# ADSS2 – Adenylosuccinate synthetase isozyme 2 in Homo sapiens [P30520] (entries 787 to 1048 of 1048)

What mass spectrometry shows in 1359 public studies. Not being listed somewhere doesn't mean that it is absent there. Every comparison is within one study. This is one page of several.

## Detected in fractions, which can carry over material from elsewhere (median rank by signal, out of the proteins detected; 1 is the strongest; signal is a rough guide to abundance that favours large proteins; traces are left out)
* HEK293F cells, cytosol [no. 410 of 2900 (1 study)]
* retina, lysis buffer extract [no. 520 of 4400 (1 study)]
* brain microvascular endothelial cells, extracellular vesicles [no. 300 of 1500 (1 study)]
* LN-308 cells, culture medium [no. 260 of 1100 (1 study)]
* U937 cells, culture medium [no. 370 of 2100 (1 study)]
* HUVEC, culture medium [no. 450 of 3100 (1 study)]
* MDA-MB-231 cells, sheddome supernatant [no. 370 of 2100 (1 study)]
* K562 cells, NP-40-soluble fraction [no. 600 of 5400 (1 study)]
* Expi293F cells, extracellular vesicles [no. 440 of 2900 (1 study)]
* MDA-MB-231 cells, culture medium [no. 450 of 2700 (3 studies, 350 to 570)]
* iPSC-derived motor neurons, synaptosomes [no. 500 of 3300 (1 study)]
* HEK293T cells, culture medium [no. 340 of 1600 (1 study)]
* MHCC97L cells, extracellular vesicles [no. 340 of 1500 (1 study)]
* Huh7 cells, culture medium [no. 340 of 1400 (1 study)]
* Huh7 cells, cytoplasm [no. 700 of 5700 (1 study)]
* MCF10A cells, extracellular vesicles [no. 420 of 2100 (1 study)]
* MHCCLM3 cells, extracellular vesicles [no. 380 of 1500 (1 study)]
* bronchoalveolar lavage fluid, depleted of abundant proteins [no. 400 of 1700 (1 study)]
* JEG-3 cells, extracellular vesicles (Homo sapiens with Zika virus) [no. 400 of 1600 (1 study)]
* 3D bone model, culture medium [no. 480 of 2300 (1 study)]
* A431 cells, culture medium [no. 340 of 1100 (1 study)]
* engineered vascular tissue, soluble extract [no. 920 of 8100 (1 study)]
* seminal plasma, extracellular vesicles [no. 490 of 2200 (1 study)]
* HEK293 cells, culture medium [no. 370 of 1300 (1 study)]
* BLaER1 cells, chromatin [no. 730 of 4800 (1 study)]
* HCT116 cells, cytoplasm [no. 570 of 3000 (2 studies, 370 to 780)]
* cancer-associated fibroblasts, culture medium [no. 690 of 4100 (1 study)]
* BEAS-2B cells, cytoplasm [no. 680 of 3800 (1 study)]
* RKO cells, culture medium [no. 520 of 2200 (1 study)]
* Jurkat cells, extracellular vesicles [no. 720 of 4100 (2 studies, 710 to 730)]
* colorectal cancer cell lines, culture medium [no. 730 of 4100 (1 study)]
* WI-26 fibroblasts, culture medium [no. 510 of 2000 (1 study)]
* fibroblasts, culture medium [no. 490 of 1700 (1 study)]
* pancreatic ductal adenocarcinoma cells, secretome [no. 650 of 3100 (1 study)]
* HEK293T cells, extracellular vesicles [no. 760 of 4200 (1 study)]
* K562 cells, lysosomal insoluble fraction [no. 720 of 3600 (1 study)]
* brain microvascular endothelial cells, culture medium [no. 500 of 1700 (1 study)]
* lung cancer cell lines, culture medium [no. 780 of 4100 (1 study)]
* NB-EBC1 cells, plasma membrane [no. 860 of 5000 (1 study)]
* glioblastoma cells, culture medium [no. 600 of 2300 (2 studies, 560 to 640)]
* LAPC-4 cells, extracellular vesicles [no. 980 of 5600 (1 study)]
* retina, RIPA buffer extract [no. 880 of 4600 (1 study)]
* HPDE cells, culture medium [no. 580 of 2000 (1 study)]
* engineered vascular tissue, ECM-enriched extract (guanidine) [no. 1200 of 7800 (1 study)]
* MIA PaCa-2 cells, culture medium [no. 680 of 2500 (1 study)]
* MEG-01 cells, secretome [no. 660 of 2300 (1 study)]
* naive pluripotent stem cells, chromatin [no. 1100 of 5600 (1 study)]
* MOLM-14 cells, extracellular vesicles [no. 760 of 2800 (1 study)]
* PANC-1 cells, culture medium [no. 770 of 2800 (1 study)]
* HCT116 cells, nucleus [no. 890 of 3500 (1 study)]
* umbilical vein endothelial cells, mitochondria [no. 830 of 2900 (1 study)]
* foreskin fibroblasts, cytoplasm [no. 1200 of 5900 (1 study)]
* HEK293T cells, REEP5-positive ER membrane vesicles [no. 980 of 3700 (1 study)]
* cerebral cortex, synaptoneurosomes [no. 1200 of 5400 (1 study)]
* ASC52telo cells, extracellular vesicles [no. 1000 of 3700 (1 study)]
* IMR-90 cells, soluble fraction [no. 1500 of 7100 (1 study)]
* HBEC34-KT cells, culture medium [no. 1300 of 5000 (1 study)]
* A549 cells, early endosomes (Homo sapiens with Influenza A virus) [no. 1600 of 7400 (1 study)]
* A549 cells, late endosomes (Homo sapiens with Influenza A virus) [no. 1600 of 7200 (1 study)]
* HEK293T cells, microsomes [no. 1500 of 6400 (1 study)]
* neuroblastoma xenograft, plasma membrane [no. 1200 of 4400 (1 study)]
* MDA-MB-231 cells, membranes [no. 1300 of 4300 (1 study)]
* SK-N-BE(2)-C cells, plasma membrane [no. 1400 of 4900 (1 study)]
* metastatic melanoma tissue, extracellular vesicles [no. 1600 of 6000 (1 study)]
* NGP cells, plasma membrane [no. 1500 of 5500 (1 study)]

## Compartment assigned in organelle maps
* cytosol [U2OS cells, Flp-In 293 cells, HFFF2 cells, HEK293 cells, SGBS adipocytes, SGBS preadipocytes, THP-1 cells, iNeurons, iPSC-CMs, CFBE41o- cells, A549 cells]

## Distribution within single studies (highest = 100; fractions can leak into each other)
* haematopoietic and lymphoid cancer cell lines 100, biliary tract cancer cell lines 84, skin cancer cell lines 71, autonomic ganglia cancer cell lines 65, down to soft tissue cancer cell lines 38
* HCC38 cells 100, BT-20 cells 82, MDA-MB-157 cells 76, CAL-51 cells 73, down to MCF7 cells 47
* induced pluripotent stem cells 100, neural progenitor cells 28, cortical neurons 13
* liver sinusoidal endothelial cells 100, Kupffer cells 76, hepatic stellate cells 27, hepatocytes 6
* HT-29 cells 100, induced pluripotent stem cells 95, RKO cells 50
* SKM-1 cells 100, OCI-AML2 cells 85, KG-1 cells 83, U-937 cells 77, down to ML-2 cells 31
* SH-4 cells 100, A375 cells 99, RPMI-7951 cells 58, SK-MEL-3 cells 57, down to G-361 cells 44
* SU.86.86 cells 100, TT cells 79, KYSE-270 cells 60, COR-L24 cells 47
* Hs 766T cells 100, AsPC-1 cells 54, MIA PaCa-2 cells 28, PL45 cells 28
* embryonic stem cells 100, 2102Ep cells 56, foreskin fibroblasts 35
* Hep3B cells 100, SNU-182 cells 92, Huh7 cells 86, SNU-387 cells 78, down to HepG2 cells 41
* SK-MEL-147 cells 100, NCI-H1975 cells 93, SK-MEL-2 cells 84, A431 cells 82, down to NCI-H2030 cells 47
* pancreatic cancer cell lines culture medium 100, cancer-associated fibroblasts culture medium 62, colorectal cancer cell lines culture medium 58, lung cancer cell lines culture medium 54
* HPAC cells 100, SW1990 cells 96, PANC-1 cells 57, AsPC-1 cells 52, down to Panc 10.05 cells 39
* Hep3B cells 100, SNU-182 cells 91, Huh7 cells 87, PH5CM-LTb1 cells 78, down to HepG2 cells 41
* fractions of neural stem cells: cytosol 100, whole 90, nucleus 22
* MCF10A cells 100, MDA-MB-231 cells 68, BT-549 cells 14

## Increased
* EBV infection (2 days) vs uninfected — primary B cells isolated from human peripheral blood and cultured — 1.7× (n=3)
* EBV infection (4 days) vs uninfected — primary B cells isolated from human peripheral blood and cultured — 2.2× (n=3)
* EBV infection (7 days) vs uninfected — primary B cells isolated from human peripheral blood and cultured — 1.9× (n=3)
* EBV infection (14 days) vs uninfected — primary B cells isolated from human peripheral blood and cultured — 1.5× (n=3)
* EBV infection (28 days) vs uninfected — primary B cells isolated from human peripheral blood and cultured — 1.6× (n=3)
* 7 days storage vs immediate processing, citrate tube — large extracellular vesicles isolated from blood plasma of healthy adults — 50× (n=3)
* COVID-19 patients vs healthy controls — high-abundance-protein-depleted serum from adult humans — 1.3× (n=7)
* triple-negative breast tumor vs matched adjacent non-tumor tissue — surgically resected breast tissue from patients with triple-negative breast cancer — 2.3× (n=9)
* 3D culture vs 2D culture — human C3A hepatocellular carcinoma cells — 1.5× (n=3)
* SARS-CoV-2 infection (24 h) vs mock — human Calu-3 cells — 1.6× (n=3)
* colon tumour vs non-tumour mucosa — extracellular vesicles isolated from the interstitium of human colon tissue — 1.9× (n=10)
* colorectal adenocarcinoma vs matched benign colonic mucosa — colorectal adenocarcinoma tissue of colorectal cancer patients vs colonic mucosa of colorectal cancer patients — 1.5× (n=15)
* eosinophilic esophagitis vs healthy control — esophageal epithelial biopsies from adults — 1.5× (n=10)
* neoplastic parenchyma vs histologically healthy acinar parenchyma — microdissected parenchymal regions of pancreas from pancreatic ductal adenocarcinoma patients — 3.7× (n=9)
* heat shock vs control — crude chromatin fraction of human HEK293 cells — 3.1× (n=3)
* heat shock followed by recovery vs control — crude chromatin fraction of human HEK293 cells — 2.4× (n=3)
* TSPAN2 overexpression vs CD63 overexpression — extracellular vesicles from human HEK-293T cells — 1.5× (n=3)
* HNF4A DNA-binding domain deletion vs wild type, at day 9 — hepatic progenitor cells (day 9 of differentiation) derived from human embryonic stem cells — 2× (n=4)
* HNF4A DNA-binding domain deletion vs wild type, at day 16 — immature hepatocytes (day 16 of differentiation) derived from human embryonic stem cells — 2.5× (n=4)
* iPSC 201B7 vs parental dermal fibroblasts — human induced pluripotent stem cells 201B7 vs human dermal fibroblasts HDF1388 in culture — 2.5× (n=3)
* JC polyomavirus infection (day 28) vs mock infection — small extracellular vesicles from the supernatant of human iPSC-derived astrocytes — 1.9× (n=4)
* apical-out suspension culture vs Matrigel culture, both in differentiation medium for 6 days — human jejunal enteroids derived from adult stem cells — 1.6× (n=4)
* ATP6V1E1 knockdown vs non-targeting control — lysosomes isolated by Lyso-IP from human K562 CRISPRi cells (total lysosomal extract) — 1.9× (n=3)
* day 34 vs day 22 of differentiation — kidney organoids differentiated from human induced pluripotent stem cells — 1.6× (n=3)
* hepatocellular carcinoma tumor vs adjacent non-tumor tissue — liver tissue from patients with hepatocellular carcinoma — 1.7× (n=124)
* liver metastasis vs normal adjacent colon mucosa — liver tissue of patients with metastatic colorectal cancer vs colon tissue of patients with metastatic colorectal cancer — 1.9× (n=4)
* hepatocellular carcinoma tumor vs adjacent non-tumorous liver — immune cell-depleted cell pellets (tumor, hepatocyte and stromal cells) from liver tissue of patients with hepatocellular carcinoma — 1.8× (n=29)
* CPYPP (10 µM, 24 h) vs untreated — human MDA-MB-435 cells — 2.9× (n=2)
* M1 polarization (LPS + IFN-gamma) vs M2 polarization (IL-4 + IL-13) — in vitro polarized macrophages derived from blood monocytes of healthy donors — 1.6× (n=3)
* acinar cell carcinoma vs normal — formalin-fixed paraffin-embedded pancreas tissue from people — 4× (n=9)
* pancreatoblastoma vs normal — formalin-fixed paraffin-embedded pancreas tissue from people — 4× (n=9)
* pancreatic ductal adenocarcinoma vs normal — formalin-fixed paraffin-embedded pancreas tissue from people — 4.1× (n=9)
* 12 h after enzymatic dissociation vs undissociated monolayer — human induced pluripotent stem cell-derived retinal pigment epithelium monolayers — 1.5× (n=3)
* 48 h after enzymatic dissociation vs undissociated monolayer — human induced pluripotent stem cell-derived retinal pigment epithelium monolayers — 1.7× (n=3)
* 10 µM TBBPA vs DMSO (8 days) — in vitro differentiated human SGBS adipocytes — 1.6× (n=4)
* 2 days after wounding vs 1 day after wounding — full-thickness skin biopsies from leg wounds of healthy older adults — 1.4× (n=14)
* periprosthetic joint infection vs non-infectious arthroplasty failure — sonicate fluid from arthroplasty components removed at revision surgery from people — 3.3× (n=24)
* early-onset Alzheimer's disease vs age-matched cognitively unimpaired younger controls — post-mortem middle temporal lobe grey matter from human donors — 1.7× (n=11)
* Sertoli cell only syndrome vs obstructive azoospermia with normal spermatogenesis — formalin-fixed paraffin-embedded testis biopsies from men with azoospermia — 3× (n=9)

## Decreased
* 6 Gy irradiation (48 h) vs untreated, in PBRM1 knockout cells — human 1BR3-hTERT immortalized fibroblasts — 1.4× (n=2)
* ARDS vs healthy control — sorted CD14++CD16- classical blood monocytes of adults — 2.4× (n=4)
* adipogenic differentiation (14 days) vs undifferentiated — human bone marrow-derived mesenchymal stromal cells expanded in culture — 2.6× (n=5)
* BT-549 triple-negative breast cancer cells vs non-tumorigenic MCF-10A cells — human BT-549 breast cancer cells vs human MCF-10A breast epithelial cells — 6.9× (n=9)
* cortical organoids (IDMA medium) vs undifferentiated iPSCs — 10-week cortical organoids differentiated from human induced pluripotent stem cells vs human induced pluripotent stem cells (UCLiOO017-A-1 line) — 2.6× (n=3)
* cortical organoids (BrainPhys medium) vs undifferentiated iPSCs — 10-week cortical organoids differentiated from human induced pluripotent stem cells vs human induced pluripotent stem cells (UCLiOO017-A-1 line) — 2.9× (n=3)
* conversion into adipocyte-like cells vs non-converted fibroblasts — normal human dermal fibroblasts cultured in vitro — 2.2× (n=6)
* 14 days of differentiation (PBS) vs undifferentiated — human neural stem cells differentiated in culture for 14 days vs human neural stem cells in culture — 1.6× (n=3)
* 60 days of differentiation vs undifferentiated stem cells — human neocortex-derived neuroepithelial stem cell cultures — 1.6× (n=3)
* 90 days of differentiation vs undifferentiated stem cells — human neocortex-derived neuroepithelial stem cell cultures — 2.3× (n=3)
* 120 days of differentiation vs undifferentiated stem cells — human neocortex-derived neuroepithelial stem cell cultures — 1.7× (n=2)
* rosiglitazone vs solvent control — adipocytes differentiated in culture from stromal vascular fraction cells of human subcutaneous adipose tissue — 1.6× (n=7)
* embryoid bodies vs iPSCs — embryoid bodies differentiated from human hi12 iPSCs vs human hi12 induced pluripotent stem cells — 1.3× (n=3)
* embryoid body differentiation vs undifferentiated stem cells — embryoid bodies differentiated from human HS980 embryonic stem cells vs human HS980 embryonic stem cells — 1.4× (n=3)
* orthochromatic stage vs polychromatophilic stage — FACS-sorted erythroid cells from in vitro differentiation of human CD34+ hematopoietic stem and progenitor cells — 1.6× (n=4)
* MRPS27 knockout vs wild type — human HEK293 cells — 2× (n=4)
* chronic heat stress 39 °C for 1 day vs 37 °C, wild type — human HEK293T cells — 1.5× (n=3)
* chronic heat stress 39 °C for 4 days vs 37 °C, Hsp90α knockout — human HEK293T cells — 1.6× (n=3)
* chronic heat stress 39 °C for 4 days vs 37 °C, Hsp90β knockout — human HEK293T cells — 1.6× (n=3)
* day 12 of hepatogenic differentiation vs day 0 undifferentiated — human induced pluripotent stem cells undergoing hepatogenic differentiation — 4.3× (n=4)
* day 12 of HC3X differentiation vs day 0 undifferentiated — human induced pluripotent stem cells undergoing hepatogenic differentiation — 7.1× (n=4)
* day 20 of HC3X differentiation vs day 0 undifferentiated — human induced pluripotent stem cells undergoing hepatogenic differentiation — 7.2× (n=4)
* MG132 (from 2 h after infection) vs no MG132, in vaccinia virus infection at 12 h — human HFFF-TERT fibroblasts — 1.4× (n=3)
* venetoclax-azacitidine resistant subline vs parental — human HL-60 acute myeloid leukemia cells — 1.6× (n=4)
* Torin2 (24 h) vs DMSO — human HMC3 microglial cells — 1.6× (n=3)
* 25 µM mitragynine (24 h) vs DMSO vehicle — human HT-29 colorectal adenocarcinoma cells — quantified only in vehicle control (n=5)
* day 7 vs day 0 of differentiation — human imBMEP-A immortalized bone marrow erythroid progenitor cells — 13× (n=8)
* induced hepatocytes vs iPSCs, both control — induced hepatocytes differentiated from human iPSCs in culture vs human induced pluripotent stem cells — 3.2× (n=5)
* Ngn2-induced neurons (18 days) vs hiPSCs — human hiPSC-derived Ngn2-induced neurons vs human hiPSCs — 3.2× (n=2)
* day 2 vs day 0 of neuronal differentiation — H9 human embryonic stem cells differentiating into induced neurons by NGN2 induction — 1.5× (n=2)
* day 4 vs day 0 of neuronal differentiation — H9 human embryonic stem cells differentiating into induced neurons by NGN2 induction — 2.2× (n=2)
* day 6 vs day 0 of neuronal differentiation — H9 human embryonic stem cells differentiating into induced neurons by NGN2 induction — 2.4× (n=2)
* day 8 vs day 0 of neuronal differentiation — H9 human embryonic stem cells differentiating into induced neurons by NGN2 induction — 2.5× (n=2); this study has 2 more such comparisons
* 9 days of differentiation vs undifferentiated iPSCs — human iPSC-derived NGN2-induced glial-free excitatory neurons (igNeurons) differentiated from iPSCs — 2.9× (n=3)
* day 40 neurons vs undifferentiated iPSCs — human iPSC-derived NGN2-induced glial-free excitatory neurons (igNeurons) differentiated from iPSCs — 3.2× (n=3)
* day 7 of neuronal induction vs undifferentiated iPSCs — human iPSC-derived cells carrying doxycycline-inducible NGN2, cultured feeder-free — 2.2× (n=3)
* day 14 of neuronal induction vs undifferentiated iPSCs — human iPSC-derived cells carrying doxycycline-inducible NGN2, cultured feeder-free — 2.2× (n=3)
* ML792 (400 nM, 48 h) vs DMSO vehicle — human ChiPS4 induced pluripotent stem cells — 1.7× (n=4)
* day 60 vs day 5 of maturation, wild type — human iPSC-derived cardiomyocytes — 4.7× (n=3)
* day 60 vs day 5 of maturation, cTnC D65A mutant — human iPSC-derived cardiomyocytes — 4.5× (n=3)
* day 17 of differentiation vs day 0 — human induced pluripotent stem cells differentiated into keratinocytes in culture — 1.9× (n=5)
* day 3 of neuronal differentiation vs undifferentiated iPSCs — human KOLF2.1J iPSCs differentiated into neurons in culture — 2× (n=5)
* day 7 of neuronal differentiation vs undifferentiated iPSCs — human KOLF2.1J iPSCs differentiated into neurons in culture — 4.2× (n=5)
* day 10 of neuronal differentiation vs undifferentiated iPSCs — human KOLF2.1J iPSCs differentiated into neurons in culture — 3.1× (n=5)
* day 14 of neuronal differentiation vs undifferentiated iPSCs — human KOLF2.1J iPSCs differentiated into neurons in culture — 2.6× (n=5); this study has 2 more such comparisons
* day 3 vs day 0 of doxycycline-induced NGN3 differentiation — human NGN3-inducible iPSC-derived neurons (NGN3m line) differentiated in culture — 1.8× (n=3)
* day 5 vs day 0 of doxycycline-induced NGN3 differentiation — human NGN3-inducible iPSC-derived neurons (NGN3m line) differentiated in culture — 4× (n=3)
* day 5 vs day 3 of doxycycline-induced NGN3 differentiation — human NGN3-inducible iPSC-derived neurons (NGN3m line) differentiated in culture — 2.1× (n=3)
* day 4 of differentiation vs day 0 iPSCs — human Ff-I01 iPSCs differentiated into hepatocyte-like cells in 2D culture — 2.5× (n=2)
* day 7 of differentiation vs day 0 iPSCs — human Ff-I01 iPSCs differentiated into hepatocyte-like cells in 2D culture — 4.7× (n=3)
* day 9 of differentiation vs day 0 iPSCs — human Ff-I01 iPSCs differentiated into hepatocyte-like cells in 2D culture — 5.4× (n=3)
* day 11 of differentiation vs day 0 iPSCs — human Ff-I01 iPSCs differentiated into hepatocyte-like cells in 2D culture — 4.8× (n=3); this study has 3 more such comparisons
* PMA vs untreated, in SNORD127-inactivated cells — human K562 cells with SNORD127 gene inactivated — 2.2× (n=3)
* PMA vs untreated, in SNORD98-inactivated cells — human K562 cells with SNORD98 gene inactivated — 1.9× (n=4)
* PMA vs untreated, in SNORD91A-inactivated cells — human K562 cells with SNORD91A gene inactivated — 2.1× (n=4)
* differentiation day 2 (48 h) vs proliferating myoblasts (day -1) — immortalized human KM155C25 skeletal muscle satellite cells — 1.4× (n=3)
* differentiation day 3 (72 h) vs proliferating myoblasts (day -1) — immortalized human KM155C25 skeletal muscle satellite cells — 1.6× (n=3)
* differentiation day 4 (96 h) vs proliferating myoblasts (day -1) — immortalized human KM155C25 skeletal muscle satellite cells — 1.8× (n=3)
* hepatocellular carcinoma vs intrahepatic cholangiocarcinoma on normal liver — fresh-frozen tumour tissue from patients with liver or bile duct cancers — 3.5× (n=6)
* MALAT1 knockdown vs negative control — human LM3 hepatocellular carcinoma cells — 1.6× (n=3)
* day 15 of differentiation vs day 0, wild type — human LUHMES cells differentiated towards neurons in culture — 2.9× (n=3)
* palbociclib (7 days) vs DMSO, in serum-containing medium — human MDA-MB-231 breast cancer cells — 1.4× (n=2)
* 100 nM crenolanib vs DMSO control — human MOLM-14 acute myeloid leukemia cells — 1.3× (n=3)
* day 10 vs day 1 of differentiation, without IGF1 — primary human myotubes differentiated in culture from skeletal muscle myoblasts in serum-free medium — 1.6× (n=4)
* day 10 vs day 1 of differentiation, with IGF1 — primary human myotubes differentiated in culture from skeletal muscle myoblasts in serum-free medium — 2.4× (n=4)
* neural progenitor cells vs pluripotent stem cells — neural progenitor cells differentiated from human induced pluripotent stem cells vs human induced pluripotent stem cells — 3.5× (n=6)
* day 21 neural stem cells vs day 0 iPSCs — 3D neural stem cell spheroids derived from human SBAD2 iPSCs by neural induction vs human SBAD2 induced pluripotent stem cells — 1.6× (n=5)
* 5 uM brequinar (24 h) vs DMSO — human PaTu-8902 pancreatic cancer cells — 1.4× (n=3)
* 500 nM brequinar (7 days) vs DMSO — human PaTu-8902 pancreatic cancer cells — 1.7× (n=3)
* 5 uM brequinar (7 days) vs DMSO — human PaTu-8902 pancreatic cancer cells — 1.6× (n=3)
* day 3 vs day 0 of neuronal induction, 2D culture — human ReNcell neural stem cells differentiated into neurons — 1.9× (n=2)
* day 8 vs day 0 of neuronal induction, 2D culture — human ReNcell neural stem cells differentiated into neurons — 1.5× (n=2)
* day 18 vs day 0 of neuronal induction, 2D culture — human ReNcell neural stem cells differentiated into neurons — 1.4× (n=2)
* day 3 vs day 0 of neuronal induction, 3D culture — human ReNcell neural stem cells differentiated into neurons — 1.4× (n=2); this study has 2 more such comparisons
* enlarged cells vs contact-inhibited cells, both in palbociclib for 6 days — human RPE1 cells arrested in G1 with palbociclib — 1.4× (n=3)
* differentiated vs undifferentiated, wild type — human SH-SY5Y neuroblastoma cells — 1.6× (n=3)
* retinoic acid in 10% FBS for 6 days vs undifferentiated — human SH-SY5Y neuroblastoma cells — 2.1× (n=3)
* retinoic acid then retinoic acid plus TPA in 10% FBS for 6 days vs undifferentiated — human SH-SY5Y neuroblastoma cells — 2.2× (n=3)
* retinoic acid in 3% FBS for 6 days vs undifferentiated — human SH-SY5Y neuroblastoma cells — 1.8× (n=3)
* retinoic acid then retinoic acid plus TPA in 3% FBS for 6 days vs undifferentiated — human SH-SY5Y neuroblastoma cells — 1.8× (n=3)
* differentiation for 10 days vs undifferentiated, wild type — human SH-SY5Y neuroblastoma cells — 1.7× (n=3)
* 10-fold excess cysteine vs complete medium (24 h) — human SKBR3 cells — 1.5× (n=3)
* abrocitinib 4 weeks vs before treatment, lesional skin — skin tape strips from adults with moderate-to-severe atopic dermatitis, abrocitinib arm — 1.7× (n=11)
* PRDX6 knockout vs wild type — human SNU475 hepatocarcinoma cells — 1.6× (n=4)
* FB23-2 (8 µM, 24 h) vs DMSO — patient-derived SU-DIPGXIII diffuse midline glioma cells — 1.7× (n=3)
* oxaliplatin vs untreated, both with scramble siRNA — human SW620 colorectal cancer cells — 3.4× (n=3)
* oxaliplatin vs untreated, both with OGT knockdown — human SW620 colorectal cancer cells — 7× (n=3)
* TNF plus cycloheximide (24 h) vs before treatment — culture supernatant of human THP-1 cells — 2.1× (n=4)
* 10 µM L41 (72 h) vs untreated — human U251 glioblastoma cells — 1.5× (n=3)
* TA shRNA knockdown vs no knockdown, both with doxycycline for 9 days — human WaGa Merkel cell carcinoma cells — 1.7× (n=3)

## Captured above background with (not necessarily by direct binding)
* HA-SARS-CoV-2 ORF3 pull-down vs control pull-down — anti-HA pull-downs from human A549 cells expressing HA-tagged viral proteins — 3.7× (n=4)
* APEX-KCNK3 pull-down vs YFP or empty-vector control — streptavidin pull-downs of biotinylated proteins from human cells expressing APEX constructs — quantified only in APEX-KCNK3 (n=3)
* APEX2-CFTR WT pull-down vs non-transfected cells — streptavidin pull-downs of biotinylated proteins from human HEK293 cells — quantified only in APEX2-CFTR WT (n=3)
* 10 µM P2:9 probe vs DMSO without probe — streptavidin pull-downs of probe-labeled proteins from HEK293 cell lysate — 2.6× (n=4, technical repeats)
* 10 µM P4:30 probe vs DMSO without probe — streptavidin pull-downs of probe-labeled proteins from HEK293 cell lysate — 4.4× (n=4, technical repeats)
* Flag-GNL3 pull-down vs Flag vector control pull-down — anti-Flag pull-downs from human HEK293 cells stably expressing Flag vector or Flag-GNL3 — quantified only in Flag-GNL3 (n=3)
* HA-CCDC127 pull-down vs mock, both in FAM136A knockout cells — anti-HA immunoprecipitates from human HEK293 Flp-In T-REx FAM136A knockout cells grown on glucose — 2.2× (n=4)
* GlcNAz labeling vs no GlcNAz — GlcNAz click-chemistry pull-downs from human HEK293T cells — 5.2× (n=3)
* APEX2-SEC13 vs APEX2 alone, in parental cells — human 293T cells expressing APEX2 alone or APEX2-tagged ER exit site components — quantified only in PAR SEC13 (n=4)
* APEX2-SEC12 vs APEX2 alone, in TECPR2 mutant cells — human 293T cells expressing APEX2 alone or APEX2-tagged ER exit site components — 2.7× (n=4)
* APEX2-SEC24A vs APEX2 alone, in TECPR2 mutant cells — human 293T cells expressing APEX2 alone or APEX2-tagged ER exit site components — 2× (n=4)
* APEX2-SEC31A vs APEX2 alone, in TECPR2 mutant cells — human 293T cells expressing APEX2 alone or APEX2-tagged ER exit site components — 2.5× (n=4)
* FAM134C homodimer pull-down vs Venus fragments alone — anti-GFP pull-downs from human HEK293T cells transiently expressing split-Venus fragments — 2.4× (n=3)
* SFB-FAM134B pull-down vs SFB-empty pull-down, both with non-targeting siRNA — pull-downs of SFB-tagged proteins from human HEK293T cells — 3.4× (n=3)
* anti-AAK1 IP from wild-type vs AAK1 knockout cells — anti-AAK1 immunoprecipitates from human hTERT RPE1 cells — 12× (n=4)
* EV RNA-tagged pull-down vs control, 5 h co-incubation — RNA-binding protein pull-downs from human Jurkat T cells co-incubated with EVs from RBE cells — 14× (n=3)
* Flag-UBL3 pull-down vs Flag empty vector — anti-FLAG pull-downs from human MDA-MB-231 cells — 5.9× (n=3)
* 1 µM XO44 probe vs no probe (DMSO only) — XO44 probe pull-downs from human MV4-11 cells — 2.6× (n=2)
* APEX2-CCNF biotinylation with biotin-phenol vs without biotin-phenol — streptavidin pull-downs from human SH-SY5Y cells stably expressing myc-APEX2-CCNF — 8.2× (n=3)

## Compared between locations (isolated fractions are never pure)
* embryonal carcinoma cells vs foreskin fibroblasts — Homo sapiens — 1.7× higher (n=3)
* primary adipocytes vs stromal vascular fraction — Homo sapiens — 3.2× lower (n=7)
* density fraction 7 (mitochondria-enriched EVs) vs fraction 4 (endo-lysosomal-enriched EVs) — extracellular vesicles isolated by density gradient from postmortem brain tissue of individuals with Alzheimer's disease — 1.7× lower (n=8)
* nucleus vs cytosol, resting cells — Homo sapiens CD4+ T cells — 4.7× lower (n=3)
* membrane/organelle fraction vs cytosol, resting cells — Homo sapiens CD4+ T cells — 3.9× lower (n=3)
* isolated cerebral vessels vs bulk cortical tissue — cortical brain tissue of healthy adult humans — 9.1× lower (n=4)
* nucleus vs cytoplasm in mock-infected cells — Homo sapiens cultured cells — 28× lower (n=4)
* cultured fibroblasts vs cultured keratinocytes — Homo sapiens — 2.2× higher (n=5)
* embryonic stem cells vs foreskin fibroblasts — Homo sapiens — 2.9× higher (n=3)
* fibroblasts vs embryonic stem cells — Homo sapiens — 3.3× lower (n=3)
* fibroblasts vs iPSCs — Homo sapiens — 1.7× lower (n=3)
* foreskin fibroblasts vs HS980 embryonic stem cells — Homo sapiens — 1.3× lower (n=3)
* nuclear vs cytoplasmic fraction, mock-infected — Homo sapiens foreskin fibroblasts — 4× lower (n=3)
* HCT116 vs HCT15 cells, both with BSA vehicle — Homo sapiens — 1.9× higher (n=6)
* nuclear fraction vs cytoplasmic fraction — Homo sapiens HEK293F cells — 13× lower (n=4)
* HepG2 cells vs PH5CH hepatocytes — Homo sapiens — 1.6× lower (n=3)
* liver sinusoidal endothelial cells vs hepatocytes — Homo sapiens — 17× higher (n=3)
* MCF-7 vs HEK293 cells — Homo sapiens — 2.9× lower (n=3)
* nucleus vs whole cell input — human neural stem cells — 3.6× lower (n=4)
* nucleus vs cytosol — human neural stem cells — 4.3× lower (n=4)
* hSYN1::dTomato+ neurons vs SOX2::EGFP+ progenitors at day 40 — Homo sapiens — 1.5× lower (n=3)
* hSYN1::dTomato+ neurons vs SOX2::EGFP+ progenitors at day 60 — Homo sapiens — 1.5× lower (n=3)
* hSYN1::dTomato+ neurons vs SOX2::EGFP+ progenitors at day 90 — Homo sapiens — 1.4× lower (n=3)
* RKO cells vs iPSCs — Homo sapiens — 1.9× lower (n=3)
* skull vs vertebra — Homo sapiens — 1.6× lower (n=15)
* fibroblast-like synoviocytes vs mesenchymal stromal cells — Homo sapiens — 1.6× lower (n=5)
* whole adipose tissue vs stromal vascular fraction — Homo sapiens — 1.7× lower (n=7)

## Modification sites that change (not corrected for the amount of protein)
* K125 acetylation (P30520): HDAC2 knockout with catalytically inactive HDAC2 vs wild type — human HAP1 cells — 1.6× lower (n=3)
* K125 acetylation (P30520): HDAC3 knockout with catalytically inactive HDAC3 vs wild type — human HAP1 cells — 1.4× lower (n=3)
* K173 GlyGly(K) remnant of ubiquitin and ISG15 conjugation (P30520): ISG15 knockdown vs control — lipid droplets isolated from oleic acid-treated, Mycobacterium tuberculosis-infected human THP-1 macrophages — quantified only in Control (n=3)
* S451 phosphorylation (P30520): long-term estrogen-deprived (LTED) vs parental, both serum-starved and unstimulated — human MCF7 breast cancer cells — 4.9× higher (n=3)